Gallus gallus CCM2 – CCM2 scaffolding protein

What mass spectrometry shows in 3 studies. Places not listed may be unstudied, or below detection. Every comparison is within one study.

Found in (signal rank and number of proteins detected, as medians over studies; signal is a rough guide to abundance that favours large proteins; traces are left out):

liver | #1500 of 5300 (1 study)
DT40 cells | #3100 of 6100 (1 study)

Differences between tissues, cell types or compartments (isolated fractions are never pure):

migrasomes (collagen) vs cell body — Gallus gallus embryo cells — 1.6× higher (n=3)